# Yersinia pestis upp Uracil phosphoribosyltransferase [Q8ZCX9]

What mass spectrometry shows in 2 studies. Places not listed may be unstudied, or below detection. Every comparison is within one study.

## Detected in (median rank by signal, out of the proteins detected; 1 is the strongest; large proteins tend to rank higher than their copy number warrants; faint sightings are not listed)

- cultured cells — #400 of 1600 (1 study)
- flea proventriculus (Yersinia pestis with Xenopsylla cheopis) — #600 of 1300 (1 study)

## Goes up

- Yersinia pestis KIM10+ grown in LB broth at 37 °C to mid-exponential phase | hdfR deletion vs wild type, grown at 37 °C | 1.7-fold (n=5)